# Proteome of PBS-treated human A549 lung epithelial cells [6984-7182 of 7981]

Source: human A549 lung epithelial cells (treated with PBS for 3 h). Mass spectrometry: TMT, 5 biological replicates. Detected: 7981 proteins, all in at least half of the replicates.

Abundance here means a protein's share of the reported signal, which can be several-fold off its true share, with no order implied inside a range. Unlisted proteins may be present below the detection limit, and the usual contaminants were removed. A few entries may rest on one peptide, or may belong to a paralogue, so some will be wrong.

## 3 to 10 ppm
A8K2B5 [0.964444275774826]; A8K4J9 [0.834345541401274]; ABCA3 (Phospholipid-transporting ATPase ABCA3) [Q99758]; ACY3 (N-acyl-aromatic-L-amino acid amidohydrolase (carboxylate-forming)) [Q96HD9]; ADAT1 (tRNA-specific adenosine deaminase 1) [Q9BUB4]; ADIPOR2 (Adiponectin receptor protein 2) [Q86V24]; AFMID (Kynurenine formamidase) [Q63HM1]; ALDH1A3 (Retinaldehyde dehydrogenase 3) [P47895]; ALKBH4 (Alpha-ketoglutarate-dependent dioxygenase alkB homolog 4) [Q9NXW9]; ALKBH6 (Probable RNA/DNA demethylase ALKBH6) [Q3KRA9]; ANK2 (Ankyrin-2) [Q01484]; ANKRD30A (Ankyrin repeat domain-containing protein 30A) [Q9BXX3]; ANKRD39 (Ankyrin repeat domain-containing protein 39) [Q53RE8]; APBA2 (Amyloid-beta A4 precursor protein-binding family A member 2) [Q99767]; ARHGEF10L (Rho guanine nucleotide exchange factor 10-like protein) [Q9HCE6].
ARL5B (ADP-ribosylation factor-like protein 5B) [Q96KC2]; ARL6IP6 (ADP-ribosylation factor-like protein 6-interacting protein 6) [Q8N6S5]; ARSD (Arylsulfatase D) [P51689]; ATG101 (Autophagy-related protein 101) [Q9BSB4]; ATP11B (Phospholipid-transporting ATPase IF) [Q9Y2G3]; ATP6V0C (V-type proton ATPase 16 kDa proteolipid subunit c) [P27449]; AVL9 (Late secretory pathway protein AVL9 homolog) [Q8NBF6]; B1AMA0 [0.85293872710502]; B2R6T1 [0.740303104910409]; B2R904 [0.928597718826093]; B3GNT3 (N-acetyllactosaminide beta-1,3-N-acetylglucosaminyltransferase 3) [Q9Y2A9]; B4DK60 [0.818729091636655]; B4GALT4 (Beta-1,4-galactosyltransferase 4) [O60513]; B4GALT7 (Beta-1,4-galactosyltransferase 7) [Q9UBV7]; C6orf120 (UPF0669 protein C6orf120) [Q7Z4R8].
CAPN7 (Calpain-7) [Q9Y6W3]; CARD6 (Caspase recruitment domain-containing protein 6) [Q9BX69]; CAV2 (Caveolin-2) [P51636]; CCDC127 (Coiled-coil domain-containing protein 127) [Q96BQ5]; CCN1 (CCN family member 1) [O00622]; CCNL1 (Cyclin-L1) [Q9UK58]; CDH6 (Cadherin-6) [P55285]; CDKN1A (Cyclin-dependent kinase inhibitor 1) [P38936]; CDO1 (Cysteine dioxygenase type 1) [Q16878]; CEACAM1 (Cell adhesion molecule CEACAM1) [P13688]; CENPI (Centromere protein I) [Q92674]; CHCHD5 (Coiled-coil-helix-coiled-coil-helix domain-containing protein 5) [Q9BSY4]; CHN1 (N-chimaerin) [P15882]; CHST7 (Carbohydrate sulfotransferase 7) [Q9NS84]; CLEC16A (Protein CLEC16A) [Q2KHT3].
CLIC5 (Chloride intracellular channel protein 5) [Q9NZA1]; CLN8 (Protein CLN8) [Q9UBY8]; COQ4 (Ubiquinone biosynthesis protein COQ4 homolog, mitochondrial) [Q9Y3A0]; CRELD1 (Protein disulfide isomerase CRELD1) [Q96HD1]; CTSS (Cathepsin S) [P25774]; DDHD1 (Phospholipase DDHD1) [Q8NEL9]; DDX12P (Putative ATP-dependent DNA helicase DDX12) [Q92771]; DKK2 (Dickkopf-related protein 2) [Q9UBU2]; DNAJC25 (DnaJ homolog subfamily C member 25) [Q9H1X3]; DPM3 (Dolichol-phosphate mannosyltransferase subunit 3) [Q9P2X0]; DSTYK (Dual serine/threonine and tyrosine protein kinase) [Q6XUX3]; DYDC2 (DPY30 domain-containing protein 2) [Q96IM9]; DZIP3 (E3 ubiquitin-protein ligase DZIP3) [Q86Y13]; EBP (3-beta-hydroxysteroid-Delta(8),Delta(7)-isomerase) [Q15125]; EFCAB14 (EF-hand calcium-binding domain-containing protein 14) [O75071].
EIF4EBP2 (Eukaryotic translation initiation factor 4E-binding protein 2) [Q13542]; EMC6 (ER membrane protein complex subunit 6) [Q9BV81]; EMC9 (ER membrane protein complex subunit 9) [Q9Y3B6]; EPHA5 (Ephrin type-A receptor 5) [P54756]; EXTL2 (Exostosin-like 2) [Q9UBQ6]; F2RL1 (Proteinase-activated receptor 2) [P55085]; FAM111A (Serine protease FAM111A) [Q96PZ2]; FAM174B (Membrane protein FAM174B) [Q3ZCQ3]; FAM185A (Protein FAM185A) [Q8N0U4]; FAM89A (Protein FAM89A) [Q96GI7]; FAM8A1 (Protein FAM8A1) [Q9UBU6]; FER (Tyrosine-protein kinase Fer) [P16591]; FITM2 (Acyl-coenzyme A diphosphatase FITM2) [Q8N6M3]; FOXO1 (Forkhead box protein O1) [Q12778]; FOXRED2 (FAD-dependent oxidoreductase domain-containing protein 2) [Q8IWF2].
GGNBP2 (Gametogenetin-binding protein 2) [Q9H3C7]; GNG2 (Guanine nucleotide-binding protein G(I)/G(S)/G(O) subunit gamma-2) [P59768]; GPSM1 (G-protein-signaling modulator 1) [Q86YR5]; hsa:2038 [0.878869372308495]; hsa:27097 [0.764790754588715]; hsa:54434 [0.627312740213523]; hsa:6617 [0.96165496260616]; hsa:7297 [0.78429547602971]; hsa:84967 [0.812066862797539]; IGFBP6 (Insulin-like growth factor-binding protein 6) [P24592]; IL10RB (Interleukin-10 receptor subunit beta) [Q08334]; INMT (Indolethylamine N-methyltransferase) [O95050]; KANSL1 (KAT8 regulatory NSL complex subunit 1) [Q7Z3B3]; KCTD17 (BTB/POZ domain-containing protein KCTD17) [Q8N5Z5]; KDELR3 (ER lumen protein-retaining receptor 3) [O43731].
KDM4C (Lysine-specific demethylase 4C) [Q9H3R0]; KIAA1755 (Uncharacterized protein KIAA1755) [Q5JYT7]; KLF4 (Krueppel-like factor 4) [O43474]; KRTCAP2 (Dolichyl-diphosphooligosaccharide--protein glycosyltransferase subunit KCP2) [Q8N6L1]; LDAF1 (Lipid droplet assembly factor 1) [Q96B96]; LMBRD2 (G-protein coupled receptor-associated protein LMBRD2) [Q68DH5]; LMOD2 (Leiomodin-2) [Q6P5Q4]; LPIN3 (Phosphatidate phosphatase LPIN3) [Q9BQK8]; MAML1 (Mastermind-like protein 1) [Q92585]; MANEA (Glycoprotein endo-alpha-1,2-mannosidase) [Q5SRI9]; MANEAL (Glycoprotein endo-alpha-1,2-mannosidase-like protein) [Q5VSG8]; MAP3K3 (Mitogen-activated protein kinase kinase kinase 3) [Q99759]; MCAM (Cell surface glycoprotein MUC18) [P43121]; MCL1 (Induced myeloid leukemia cell differentiation protein Mcl-1) [Q07820]; ME3 (NADP-dependent malic enzyme, mitochondrial) [Q16798].
MED31 (Mediator of RNA polymerase II transcription subunit 31) [Q9Y3C7]; MEGF9 (Multiple epidermal growth factor-like domains protein 9) [Q9H1U4]; METTL18 (Histidine protein methyltransferase 1 homolog) [O95568]; MFSD4B (Sodium-dependent glucose transporter 1) [Q5TF39]; MTRFR (Mitochondrial translation release factor in rescue) [Q9H3J6]; MYO15A (Unconventional myosin-XV) [Q9UKN7]; NDUFC1 (NADH dehydrogenase [ubiquinone] 1 subunit C1, mitochondrial) [O43677]; NGEF (Ephexin-1) [Q8N5V2]; NME6 (Nucleoside diphosphate kinase 6) [O75414]; NSUN3 (tRNA (cytosine(34)-C(5))-methyltransferase, mitochondrial) [Q9H649]; ORMDL3 (ORM1-like protein 3) [Q8N138]; OTX1 (Homeobox protein OTX1) [P32242]; PABIR1 (PPP2R1A-PPP2R2A-interacting phosphatase regulator 1) [Q96E09]; PCGF2 (Polycomb group RING finger protein 2) [P35227]; PEDS1 (Plasmanylethanolamine desaturase 1) [A5PLL7].
PHF2 (Lysine-specific demethylase PHF2) [O75151]; PIEZO1 (Piezo-type mechanosensitive ion channel component 1) [Q92508]; PIK3C2B (Phosphatidylinositol 4-phosphate 3-kinase C2 domain-containing subunit beta) [O00750]; PIP5K1C (Phosphatidylinositol 4-phosphate 5-kinase type-1 gamma) [O60331]; PLD2 (Phospholipase D2) [O14939]; PLPP1 (Phospholipid phosphatase 1) [O14494]; PLPP2 (Phospholipid phosphatase 2) [O43688]; POMGNT1 (Protein O-linked-mannose beta-1,2-N-acetylglucosaminyltransferase 1) [Q8WZA1]; PRICKLE3 (Prickle planar cell polarity protein 3) [O43900]; PRR5 (Proline-rich protein 5) [P85299]; PTPN3 (Tyrosine-protein phosphatase non-receptor type 3) [P26045]; PYGO1 (Pygopus homolog 1) [Q9Y3Y4]; Q9UF83 (Uncharacterized protein DKFZp434B061); RAB20 (Ras-related protein Rab-20) [Q9NX57]; RAB4B (Ras-related protein Rab-4B) [P61018].
RAD54L2 (Helicase ARIP4) [Q9Y4B4]; RALGAPB (Ral GTPase-activating protein subunit beta) [Q86X10]; RBM24 (RNA-binding protein 24) [Q9BX46]; RHBDD3 (Rhomboid domain-containing protein 3) [Q9Y3P4]; RIT1 (GTP-binding protein Rit1) [Q92963]; RNF4 (E3 ubiquitin-protein ligase RNF4) [P78317]; RNF41 (E3 ubiquitin-protein ligase NRDP1) [Q9H4P4]; RPL39 (Large ribosomal subunit protein eL39) [P62891]; RTTN (Rotatin) [Q86VV8]; RWDD2B (RWD domain-containing protein 2B) [P57060]; SACS (Sacsin) [Q9NZJ4]; SEL1L3 (Protein sel-1 homolog 3) [Q68CR1]; SEMA3E (Semaphorin-3E) [O15041]; SENP6 (Sentrin-specific protease 6) [Q9GZR1]; SETD1B (Histone-lysine N-methyltransferase SETD1B) [Q9UPS6].
SFT2D2 (Vesicle transport protein SFT2B) [O95562]; SGK3 (Serine/threonine-protein kinase Sgk3) [Q96BR1]; SIX4 (Homeobox protein SIX4) [Q9UIU6]; SLC16A2 (Monocarboxylate transporter 8) [P36021]; SLC16A4 (Monocarboxylate transporter 5) [O15374]; SLC25A51 (Mitochondrial nicotinamide adenine dinucleotide transporter SLC25A51) [Q9H1U9]; SLC30A5 (Proton-coupled zinc antiporter SLC30A5) [Q8TAD4]; SLC35A1 (CMP-sialic acid transporter) [P78382]; SLC44A1 (Choline transporter-like protein 1) [Q8WWI5]; SLC7A7 (Y+L amino acid transporter 1) [Q9UM01]; SNX21 (Sorting nexin-21) [Q969T3]; SORCS3 (VPS10 domain-containing receptor SorCS3) [Q9UPU3]; SPEG (Striated muscle preferentially expressed protein kinase) [Q15772]; SPOPL (Speckle-type POZ protein-like) [Q6IQ16]; SPPL2A (Signal peptide peptidase-like 2A) [Q8TCT8].
SPTBN4 (Spectrin beta chain, non-erythrocytic 4) [Q9H254]; ST8SIA4 (CMP-N-acetylneuraminate-poly-alpha-2,8-sialyltransferase) [Q92187]; STARD3NL (STARD3 N-terminal-like protein) [O95772]; STYX (Serine/threonine/tyrosine-interacting protein) [Q8WUJ0]; TAB3 (TGF-beta-activated kinase 1 and MAP3K7-binding protein 3) [Q8N5C8]; TADA2B (Transcriptional adapter 2-beta) [Q86TJ2]; TBC1D14 (TBC1 domain family member 14) [Q9P2M4]; TBC1D31 (TBC1 domain family member 31) [Q96DN5]; TBX18 (T-box transcription factor TBX18) [O95935]; TCHP (Trichoplein keratin filament-binding protein) [Q9BT92]; TEDC2 (Tubulin epsilon and delta complex protein 2) [Q7L2K0]; TK2 (Thymidine kinase 2, mitochondrial) [O00142]; TLCD1 (TLC domain-containing protein 1) [Q96CP7]; TLE4 (Transducin-like enhancer protein 4) [Q04727]; TMCO6 (Transmembrane and coiled-coil domain-containing protein 6) [Q96DC7].
TMEM147 (BOS complex subunit TMEM147) [Q9BVK8]; TMEM63B (Mechanosensitive cation channel TMEM63B) [Q5T3F8]; TRIM37 (E3 ubiquitin-protein ligase TRIM37) [O94972]; TSC22D4 (TSC22 domain family protein 4) [Q9Y3Q8]; TSPAN4 (Tetraspanin-4) [O14817]; TTYH3 (Protein tweety homolog 3) [Q9C0H2]; TUBB8 (Tubulin beta-8 chain) [Q3ZCM7]; TWSG1 (Twisted gastrulation protein homolog 1) [Q9GZX9]; UBL3 (Ubiquitin-like protein 3) [O95164]; USP25 (Ubiquitin carboxyl-terminal hydrolase 25) [Q9UHP3]; VPS39 (Vam6/Vps39-like protein) [Q96JC1]; VPS54 (Vacuolar protein sorting-associated protein 54) [Q9P1Q0]; WDR53 (WD repeat-containing protein 53) [Q7Z5U6]; YIF1A (Protein YIF1A) [O95070]; ZDHHC21 (Palmitoyltransferase ZDHHC21) [Q8IVQ6].
ZDHHC7 (Palmitoyltransferase ZDHHC7) [Q9NXF8]; ZNF277 (Zinc finger protein 277) [Q9NRM2]; ZNF467 (Zinc finger protein 467) [Q7Z7K2]; ZNRF4 (E3 ubiquitin-protein ligase ZNRF4) [Q8WWF5].